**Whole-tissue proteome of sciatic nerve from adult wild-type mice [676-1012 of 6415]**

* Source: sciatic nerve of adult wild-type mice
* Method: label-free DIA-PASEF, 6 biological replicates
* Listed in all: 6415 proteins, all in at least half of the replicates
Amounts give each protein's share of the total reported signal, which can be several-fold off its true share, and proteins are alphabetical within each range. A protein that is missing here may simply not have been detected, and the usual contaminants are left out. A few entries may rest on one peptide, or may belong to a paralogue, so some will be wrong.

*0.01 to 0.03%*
* Abat – 4-aminobutyrate aminotransferase, mitochondrial [P61922]
* Acad8 – Isobutyryl-CoA dehydrogenase, mitochondrial [Q9D7B6]
* Acadl – Long-chain specific acyl-CoA dehydrogenase, mitochondrial [P51174]
* Acads – Short-chain specific acyl-CoA dehydrogenase, mitochondrial [Q07417]
* Acat2 – Acetyl-CoA acetyltransferase, cytosolic [Q8CAY6]
* Acot1/Acot2 – Acyl-coenzyme A thioesterase 1 [O55137]
* Acot13 – Acyl-coenzyme A thioesterase 13 [Q9CQR4]
* Actr2 – Actin-related protein 2 [P61161]
* Adam10 – Disintegrin and metalloproteinase domain-containing protein 10 [O35598]
* Adh5 – Alcohol dehydrogenase class-3 [P28474]
* Adk – Adenosine kinase [P55264]
* Adss2 – Adenylosuccinate synthetase isozyme 2 [P46664]
* Ahcyl1/Ahcyl2 – S-adenosylhomocysteine hydrolase-like protein 1 [Q80SW1]
* Ahsa1 – Activator of 90 kDa heat shock protein ATPase homolog 1 [Q8BK64]
* Akr1b7/Akr1b8 – Aldo-keto reductase family 1 member B7 [P21300]
* Aldh7a1 – Alpha-aminoadipic semialdehyde dehydrogenase [Q9DBF1]
* Anxa11 – Annexin A11 [P97384]
* Ap1b1/Ap2b1 – AP-1 complex subunit beta-1 [O35643]
* Ap2a1/Ap2a2 – AP-2 complex subunit alpha-1 [P17426]
* Ap2a2 – AP-2 complex subunit alpha-2 [P17427]
* Ap2s1 – AP-2 complex subunit sigma [P62743]
* Apoe – Apolipoprotein E [P08226]
* Apoh – Beta-2-glycoprotein 1 [Q01339]
* Apoo – MICOS complex subunit Mic26 [Q9DCZ4]
* Aqp1 – Aquaporin-1 [Q02013]
* Arf1/Arf3 – ADP-ribosylation factor 1 [P84078]
* Arf4 – ADP-ribosylation factor 4 [P61750]
* Arf5 – ADP-ribosylation factor 5 [P84084]
* Arhgap39 – Rho GTPase-activating protein 39 [P59281]
* Arl3 – ADP-ribosylation factor-like protein 3 [Q9WUL7]
* Arl8b – ADP-ribosylation factor-like protein 8B [Q9CQW2]
* Arpc2 – Actin-related protein 2/3 complex subunit 2 [Q9CVB6]
* Arpc5 – Actin-related protein 2/3 complex subunit 5 [Q9CPW4]
* Arrb2 – Beta-arrestin-2 [Q91YI4]
* Art3 – Ecto-ADP-ribosyltransferase 3 [Q8R2G4]
* Asap1 – Arf-GAP with SH3 domain, ANK repeat and PH domain-containing protein 1 [Q9QWY8]
* Ass1 – Argininosuccinate synthase [P16460]
* Atic – Bifunctional purine biosynthesis protein ATIC [Q9CWJ9]
* Atl3 – Atlastin-3 [Q91YH5]
* Atox1 – Copper transport protein ATOX1 [O08997]
* Atp2a2 – Sarcoplasmic/endoplasmic reticulum calcium ATPase 2 [O55143]
* Atp2b1/Atp2b4 – Plasma membrane calcium-transporting ATPase 1 [G5E829]
* Atp5f1e – ATP synthase F(1) complex subunit epsilon, mitochondrial [P56382]
* Atp5if1 – ATPase inhibitor, mitochondrial [O35143]
* Atp6v1h – V-type proton ATPase subunit H [Q8BVE3]
* Auh – Methylglutaconyl-CoA hydratase, mitochondrial [Q9JLZ3]
* Bag3 – BAG family molecular chaperone regulator 3 [Q9JLV1]
* Basp1 – Brain acid soluble protein 1 [Q91XV3]
* Baz2a – Bromodomain adjacent to zinc finger domain protein 2A [Q91YE5]
* Bcap31 – B-cell receptor-associated protein 31 [Q61335]
* Bcat1 – Branched-chain-amino-acid aminotransferase, cytosolic [P24288]
* Bcat2 – Branched-chain-amino-acid aminotransferase, mitochondrial [O35855]
* Bin1 – Myc box-dependent-interacting protein 1 [O08539]
* Blmh – Bleomycin hydrolase [Q8R016]
* Blvra – Biliverdin reductase A [Q9CY64]
* Brox – BRO1 domain-containing protein BROX [Q8K2Q7]
* Cab39l – Calcium-binding protein 39-like [Q9DB16]
* Cand1 – Cullin-associated NEDD8-dissociated protein 1 [Q6ZQ38]
* Capn1 – Calpain-1 catalytic subunit [O35350]
* Caprin1 – Caprin-1 [Q60865]
* Cav2 – Caveolin-2 [Q9WVC3]
* Cbr2 – Carbonyl reductase [NADPH] 2 [P08074]
* Cct5 – T-complex protein 1 subunit epsilon [P80316]
* Cct6a – T-complex protein 1 subunit zeta [P80317]
* Cct7 – T-complex protein 1 subunit eta [P80313]
* Cd151 – CD151 antigen [O35566]
* Cd34 – Hematopoietic progenitor cell antigen CD34 [Q64314]
* Cd47 – Leukocyte surface antigen CD47 [Q61735]
* Cd59a – CD59A glycoprotein [O55186]
* Cd82 – CD82 antigen [P40237]
* Cdh1 – Cadherin-1 [P09803]
* Cdk5 – Cyclin-dependent kinase 5 [P49615]
* Cfd – Complement factor D [P03953]
* Chat – Choline O-acetyltransferase [Q03059]
* Chchd3 – MICOS complex subunit Mic19 [Q9CRB9]
* Ckmt2 – Creatine kinase S-type, mitochondrial [Q6P8J7]
* Clic4 – Chloride intracellular channel protein 4 [Q9QYB1]
* Clta – Clathrin light chain A [O08585]
* Cmbl – Carboxymethylenebutenolidase homolog [Q8R1G2]
* Cmtm5 – CKLF-like MARVEL transmembrane domain-containing protein 5 [Q9D6G9]
* Cnrip1 – CB1 cannabinoid receptor-interacting protein 1 [Q5M8N0]
* Cntfr – Ciliary neurotrophic factor receptor subunit alpha [O88507]
* Cntnap1 – Contactin-associated protein 1 [O54991]
* Col28a1 – Collagen alpha-1(XXVIII) chain [Q2UY11]
* Comt – Catechol O-methyltransferase [O88587]
* Cops3 – COP9 signalosome complex subunit 3 [O88543]
* Cops4 – COP9 signalosome complex subunit 4 [O88544]
* Cops5 – COP9 signalosome complex subunit 5 [O35864]
* Cops6 – COP9 signalosome complex subunit 6 [O88545]
* Coro1a – Coronin-1A [O89053]
* Cox5b – Cytochrome c oxidase subunit 5B, mitochondrial [P19536]
* Cpne1 – Copine-1 [Q8C166]
* Cpne3 – Copine-3 [Q8BT60]
* Cr1l – Complement component receptor 1-like protein [Q64735]
* Crk – Adapter molecule crk [Q64010]
* Crkl – Crk-like protein [P47941]
* Ctnna1/Ctnna2 – Catenin alpha-1 [P26231]
* Ctnnb1 – Catenin beta-1 [Q02248]
* Ctnnd1 – Catenin delta-1 [P30999]
* Ctsb – Cathepsin B [P10605]
* Cyc1 – Cytochrome c1, heme protein, mitochondrial [Q9D0M3]
* Cyria/Cyrib – CYFIP-related Rac1 interactor A [Q8BHZ0]
* Cyrib – CYFIP-related Rac1 interactor B [Q921M7]
* Dars1 – Aspartate--tRNA ligase, cytoplasmic [Q922B2]
* Dbn1 – Drebrin [Q9QXS6]
* Dbnl – Drebrin-like protein [Q62418]
* Dclk1 – Serine/threonine-protein kinase DCLK1 [Q9JLM8]
* Dclk2 – Serine/threonine-protein kinase DCLK2 [Q6PGN3]
* Dctn1 – Dynactin subunit 1 [O08788]
* Ddx1 – ATP-dependent RNA helicase DDX1 [Q91VR5]
* Ddx5 – Probable ATP-dependent RNA helicase DDX5 [Q61656]
* Decr1 – 2,4-dienoyl-CoA reductase [(3E)-enoyl-CoA-producing], mitochondrial [Q9CQ62]
* Dnm2/Dnm3 – Dynamin-2 [P39054]
* Dnm3 – Dynamin-3 [Q8BZ98]
* Dnpep – Aspartyl aminopeptidase [Q9Z2W0]
* Dpep1 – Dipeptidase 1 [P31428]
* Dpp4 – Dipeptidyl peptidase 4 [P28843]
* Dstn – Destrin [Q9R0P5]
* Dync1li1 – Cytoplasmic dynein 1 light intermediate chain 1 [Q8R1Q8]
* Dynll1 – Dynein light chain 1, cytoplasmic [P63168]
* Dynll2 – Dynein light chain 2, cytoplasmic [Q9D0M5]
* Echs1 – Enoyl-CoA hydratase, mitochondrial [Q8BH95]
* Ecm1 – Extracellular matrix protein 1 [Q61508]
* Eef1g – Elongation factor 1-gamma [Q9D8N0]
* Ehbp1 – EH domain-binding protein 1 [Q69ZW3]
* Eif2s1 – Eukaryotic translation initiation factor 2 subunit 1 [Q6ZWX6]
* Eloc – Elongin-C [P83940]
* Eml2 – Echinoderm microtubule-associated protein-like 2 [Q7TNG5]
* Epb41/Epb41l3 – Protein 4.1 [P48193]
* Ephb3 – Ephrin type-B receptor 3 [P54754]
* Ephx1 – Epoxide hydrolase 1 [Q9D379]
* Erp44 – Endoplasmic reticulum resident protein 44 [Q9D1Q6]
* Etfdh – Electron transfer flavoprotein-ubiquinone oxidoreductase, mitochondrial [Q921G7]
* F2 – Prothrombin [P19221]
* Fetub – Fetuin-B [Q9QXC1]
* Fkbp2 – Peptidyl-prolyl cis-trans isomerase FKBP2 [P45878]
* Fkbp3 – Peptidyl-prolyl cis-trans isomerase FKBP3 [Q62446]
* Flot1 – Flotillin-1 [O08917]
* Flot2 – Flotillin-2 [Q60634]
* Fnbp1 – Formin-binding protein 1 [Q80TY0]
* G6pdx – Glucose-6-phosphate 1-dehydrogenase X [Q00612]
* Ganab – Neutral alpha-glucosidase AB [Q8BHN3]
* Glrx3 – Glutaredoxin-3 [Q9CQM9]
* Gna11 – Guanine nucleotide-binding protein subunit alpha-11 [P21278]
* Gna13 – Guanine nucleotide-binding protein subunit alpha-13 [P27601]
* Gpx4 – Phospholipid hydroperoxide glutathione peroxidase GPX4 [O70325]
* Grb2 – Growth factor receptor-bound protein 2 [Q60631]
* Gspt1/Gspt2 – Eukaryotic peptide chain release factor GTP-binding subunit ERF3A [Q8R050]
* Gsta4 – Glutathione S-transferase A4 [P24472]
* Gstm2 – Glutathione S-transferase Mu 2 [P15626]
* Gstm5 – Glutathione S-transferase Mu 5 [P48774]
* Gsto1 – Glutathione S-transferase omega-1 [O09131]
* Gulp1 – PTB domain-containing engulfment adapter protein 1 [Q8K2A1]
* Hagh – Hydroxyacylglutathione hydrolase, mitochondrial [Q99KB8]
* Hck – Tyrosine-protein kinase HCK [P08103]
* Hdgf – Hepatoma-derived growth factor [P51859]
* Hdhd2 – Haloacid dehalogenase-like hydrolase domain-containing protein 2 [Q3UGR5]
* Hebp2 – Heme-binding protein 2 [Q9WU63]
* Hmgcs1 – Hydroxymethylglutaryl-CoA synthase, cytoplasmic [Q8JZK9]
* Hnrnpa1 – Heterogeneous nuclear ribonucleoprotein A1 [P49312]
* Hnrnpab – Heterogeneous nuclear ribonucleoprotein A/B [Q99020]
* Hnrnpf/Hnrnph1/Hnrnph2 – Heterogeneous nuclear ribonucleoprotein F [Q9Z2X1]
* Hnrnph1/Hnrnph2 – Heterogeneous nuclear ribonucleoprotein H [O35737]
* Hp – Haptoglobin [Q61646]
* Hpcal1 – Hippocalcin-like protein 1 [P62748]
* Hspa4l – Heat shock 70 kDa protein 4L [P48722]
* Hsph1 – Heat shock protein 105 kDa [Q61699]
* Huwe1 – E3 ubiquitin-protein ligase HUWE1 [Q7TMY8]
* Idh3g – Isocitrate dehydrogenase [NAD] subunit gamma 1, mitochondrial [P70404]
* Inmt – Indolethylamine N-methyltransferase [P40936]
* Iqgap2 – Ras GTPase-activating-like protein IQGAP2 [Q3UQ44]
* Islr – Immunoglobulin superfamily containing leucine-rich repeat protein [Q6GU68]
* Itga7 – Integrin alpha-7 [Q61738]
* Itih2 – Inter-alpha-trypsin inhibitor heavy chain H2 [Q61703]
* Itih5 – Inter-alpha-trypsin inhibitor heavy chain H5 [Q8BJD1]
* Ivd – Isovaleryl-CoA dehydrogenase, mitochondrial [Q9JHI5]
* Kars1 – Lysine--tRNA ligase [Q99MN1]
* Kif21a – Kinesin-like protein KIF21A [Q9QXL2]
* Klc1 – Kinesin light chain 1 [O88447]
* Kras – GTPase KRas [P32883]
* Lama5 – Laminin subunit alpha-5 [Q61001]
* Lancl1 – Glutathione S-transferase LANCL1 [O89112]
* Limch1 – LIM and calponin homology domains-containing protein 1 [Q3UH68]
* Lin7a/Lin7b/Lin7c – Protein lin-7 homolog A [Q8JZS0]
* Lin7c – Protein lin-7 homolog C [O88952]
* Lman2 – Vesicular integral-membrane protein VIP36 [Q9DBH5]
* Mb – Myoglobin [P04247]
* Me1 – NADP-dependent malic enzyme [P06801]
* Mpi – Mannose-6-phosphate isomerase [Q924M7]
* Mri1 – Methylthioribose-1-phosphate isomerase [Q9CQT1]
* Mtap – S-methyl-5'-thioadenosine phosphorylase [Q9CQ65]
* Mthfd1 – C-1-tetrahydrofolate synthase, cytoplasmic [Q922D8]
* Mvp – Major vault protein [Q9EQK5]
* Myl2 – Myosin regulatory light chain 2, ventricular/cardiac muscle isoform [P51667]
* Myom1 – Myomesin-1 [Q62234]
* Naca
* Nae1 – NEDD8-activating enzyme E1 regulatory subunit [Q8VBW6]
* Nampt – Nicotinamide phosphoribosyltransferase [Q99KQ4]
* Nap1l4 – Nucleosome assembly protein 1-like 4 [Q78ZA7]
* Napa – Alpha-soluble NSF attachment protein [Q9DB05]
* Napg – Gamma-soluble NSF attachment protein [Q9CWZ7]
* Naxe – NAD(P)H-hydrate epimerase [Q8K4Z3]
* Ndufa12 – NADH dehydrogenase [ubiquinone] 1 alpha subcomplex subunit 12 [Q7TMF3]
* Ndufb10 – NADH dehydrogenase [ubiquinone] 1 beta subcomplex subunit 10 [Q9DCS9]
* Ndufs8 – NADH dehydrogenase [ubiquinone] iron-sulfur protein 8, mitochondrial [Q8K3J1]
* Ndufv1 – NADH dehydrogenase [ubiquinone] flavoprotein 1, mitochondrial [Q91YT0]
* Ndufv2 – NADH dehydrogenase [ubiquinone] flavoprotein 2, mitochondrial [Q9D6J6]
* Notch2 – Neurogenic locus notch homolog protein 2 [O35516]
* Npepps – Puromycin-sensitive aminopeptidase [Q11011]
* Nt5c – 5'(3')-deoxyribonucleotidase, cytosolic type [Q9JM14]
* Nudc – Nuclear migration protein nudC [O35685]
* Oat – Ornithine aminotransferase, mitochondrial [P29758]
* Pacsin1 – Protein kinase C and casein kinase substrate in neurons protein 1 [Q61644]
* Pafah1b2 – Platelet-activating factor acetylhydrolase IB subunit alpha2 [Q61206]
* Paics – Bifunctional phosphoribosylaminoimidazole carboxylase/phosphoribosylaminoimidazole succinocarboxamide synthetase [Q9DCL9]
* Pak1/Pak2/Pak3 – Serine/threonine-protein kinase PAK 1 [O88643]
* Pald1 – Paladin [P70261]
* Palm – Paralemmin-1 [Q9Z0P4]
* Parva – Alpha-parvin [Q9EPC1]
* Pdcd6 – Programmed cell death protein 6 [P12815]
* Pdcd6ip – Programmed cell death 6-interacting protein [Q9WU78]
* Pdia4 – Protein disulfide-isomerase A4 [P08003]
* Pdlim5 – PDZ and LIM domain protein 5 [Q8CI51]
* Pepd – Xaa-Pro dipeptidase [Q11136]
* Pgls – 6-phosphogluconolactonase [Q9CQ60]
* Pgrmc1 – Membrane-associated progesterone receptor component 1 [O55022]
* Phb
* Phf24 – PHD finger protein 24 [Q80TL4]
* Phpt1 – 14 kDa phosphohistidine phosphatase [Q9DAK9]
* Pip4k2a – Phosphatidylinositol 5-phosphate 4-kinase type-2 alpha [O70172]
* Plekhb1 – Pleckstrin homology domain-containing family B member 1 [Q9QYE9]
* Plg – Plasminogen [P20918]
* Plin1 – Perilipin-1 [Q8CGN5]
* Plin3 – Perilipin-3 [Q9DBG5]
* Pllp – Plasmolipin [Q9DCU2]
* Plxdc2 – Plexin domain-containing protein 2 [Q9DC11]
* Pnp – Purine nucleoside phosphorylase [P23492]
* Ppp1r7 – Protein phosphatase 1 regulatory subunit 7 [Q3UM45]
* Ppp3r1 – Calcineurin subunit B type 1 [Q63810]
* Prg2 – Bone marrow proteoglycan [Q61878]
* Prkcb – Protein kinase C beta type [P68404]
* Prkcsh – Glucosidase 2 subunit beta [O08795]
* Prnp – Major prion protein [P04925]
* Psat1 – Phosphoserine aminotransferase [Q99K85]
* Psma4 – Proteasome subunit alpha type-4 [Q9R1P0]
* Psma6 – Proteasome subunit alpha type-6 [Q9QUM9]
* Psmb4 – Proteasome subunit beta type-4 [P99026]
* Psmb7 – Proteasome subunit beta type-7 [P70195]
* Psmd11 – 26S proteasome non-ATPase regulatory subunit 11 [Q8BG32]
* Psme2 – Proteasome activator complex subunit 2 [P97372]
* Ptges3 – Prostaglandin E synthase 3 [Q9R0Q7]
* Ptpa – Serine/threonine-protein phosphatase 2A activator [P58389]
* Ptpn11 – Tyrosine-protein phosphatase non-receptor type 11 [P35235]
* Pura – Transcriptional activator protein Pur-alpha [P42669]
* Rab10 – Ras-related protein Rab-10 [P61027]
* Rab14 – Ras-related protein Rab-14 [Q91V41]
* Rab18 – Ras-related protein Rab-18 [P35293]
* Rab5c – Ras-related protein Rab-5C [P35278]
* Rab6b – Ras-related protein Rab-6B [P61294]
* Rabggta – Geranylgeranyl transferase type-2 subunit alpha [Q9JHK4]
* Rad23b – UV excision repair protein RAD23 homolog B [P54728]
* Ranbp1 – Ran-specific GTPase-activating protein [P34022]
* Rap2a/Rap2b/Rap2c – Ras-related protein Rap-2a [Q80ZJ1]
* Rbp1 – Retinol-binding protein 1 [Q00915]
* Rcc1 – Regulator of chromosome condensation [Q8VE37]
* Rdx – Radixin [P26043]
* Rexo2 – Oligoribonuclease, mitochondrial [Q9D8S4]
* Rhob – Rho-related GTP-binding protein RhoB [P62746]
* Rhog – Rho-related GTP-binding protein RhoG [P84096]
* Rnh1 – Ribonuclease inhibitor [Q91VI7]
* Rpl11 – Large ribosomal subunit protein uL5 [Q9CXW4]
* Rpl14 – Large ribosomal subunit protein eL14 [Q9CR57]
* Rpl15 – Large ribosomal subunit protein eL15 [Q9CZM2]
* Rpl17 – Large ribosomal subunit protein uL22 [Q9CPR4]
* Rpl18 – Large ribosomal subunit protein eL18 [P35980]
* Rpl18a – Large ribosomal subunit protein eL20 [P62717]
* Rpl23 – Large ribosomal subunit protein uL14 [P62830]
* Rpl26 – Large ribosomal subunit protein uL24 [P61255]
* Rpl27 – Large ribosomal subunit protein eL27 [P61358]
* Rpl29 – Large ribosomal subunit protein eL29 [P47915]
* Rpl5 – Large ribosomal subunit protein uL18 [P47962]
* Rpl6 – Large ribosomal subunit protein eL6 [P47911]
* Rpn1 – Dolichyl-diphosphooligosaccharide--protein glycosyltransferase subunit 1 [Q91YQ5]
* Rpn2 – Dolichyl-diphosphooligosaccharide--protein glycosyltransferase subunit 2 [Q9DBG6]
* Rps13 – Small ribosomal subunit protein uS15 [P62301]
* Rps14 – Small ribosomal subunit protein uS11 [P62264]
* Rps16 – Small ribosomal subunit protein uS9 [P14131]
* Rps19 – Small ribosomal subunit protein eS19 [Q9CZX8]
* Rps20 – Small ribosomal subunit protein uS10 [P60867]
* Rps26 – Small ribosomal subunit protein eS26 [P62855]
* Rps28 – Small ribosomal subunit protein eS28 [P62858]
* Rps4x – Small ribosomal subunit protein eS4 [P62702]
* Rps5 – Small ribosomal subunit protein uS7 [P97461]
* Sar1a/Sar1b – Small COPII coat GTPase SAR1A [P36536]
* Sbds – Ribosome maturation protein SBDS [P70122]
* Scp2 – Sterol carrier protein 2 [P32020]
* Sdha – Succinate dehydrogenase [ubiquinone] flavoprotein subunit, mitochondrial [Q8K2B3]
* Sec22b – Vesicle-trafficking protein SEC22b [O08547]
* Septin8 – Septin-8 [Q8CHH9]
* Serpina10 – Protein Z-dependent protease inhibitor [Q8R121]
* Serpinf2 – Alpha-2-antiplasmin [Q61247]
* Serping1 – Plasma protease C1 inhibitor [P97290]
* Sgcb – Beta-sarcoglycan [P82349]
* Sh3gl1/Sh3gl2 – Endophilin-A2 [Q62419]
* Slc3a2 – Amino acid transporter heavy chain SLC3A2 [P10852]
* Slc4a1 – Band 3 anion transport protein [P04919]
* Snap25 – Synaptosomal-associated protein 25 [P60879]
* Snd1 – Staphylococcal nuclease domain-containing protein 1 [Q78PY7]
* Sntb1 – Beta-1-syntrophin [Q99L88]
* Snx2 – Sorting nexin-2 [Q9CWK8]
* Sparc – SPARC [P07214]
* Srrt – Serrate RNA effector molecule homolog [Q99MR6]
* Srsf1 – Serine/arginine-rich splicing factor 1 [Q6PDM2]
* Stat3 – Signal transducer and activator of transcription 3 [P42227]
* Stx12 – Syntaxin-12 [Q9ER00]
* Stx1b – Syntaxin-1B [P61264]
* Stx4 – Syntaxin-4 [P70452]
* Suclg1 – Succinate--CoA ligase [ADP/GDP-forming] subunit alpha, mitochondrial [Q9WUM5]
* Tcp1 – T-complex protein 1 subunit alpha [P11983]
* Thy1 – Thy-1 membrane glycoprotein [P01831]
* Tjp2 – Tight junction protein 2 [Q9Z0U1]
* Tmed10 – Transmembrane emp24 domain-containing protein 10 [Q9D1D4]
* Tmem43 – Transmembrane protein 43 [Q9DBS1]
* Tmpo
* Trim32 – E3 ubiquitin-protein ligase TRIM32 [Q8CH72]
* Txnrd1 – Thioredoxin reductase 1, cytoplasmic [Q9JMH6]
* Ubap2l – Ubiquitin-associated protein 2-like [Q80X50]
* Ube2m – NEDD8-conjugating enzyme Ubc12 [P61082]
* Ube2o – (E3-independent) E2 ubiquitin-conjugating enzyme UBE2O [Q6ZPJ3]
* Uqcrq – Cytochrome b-c1 complex subunit 8 [Q9CQ69]
* Vamp2/Vamp3 – Vesicle-associated membrane protein 2 [P63044]
* Vapa – Vesicle-associated membrane protein-associated protein A [Q9WV55]
* Vapb – Vesicle-associated membrane protein-associated protein B [Q9QY76]
* Vcan – Versican core protein [Q62059]
* Vdac3 – Non-selective voltage-gated ion channel VDAC3 [Q60931]
* Vps26a – Vacuolar protein sorting-associated protein 26A [P40336]
* Wbp2 – WW domain-binding protein 2 [P97765]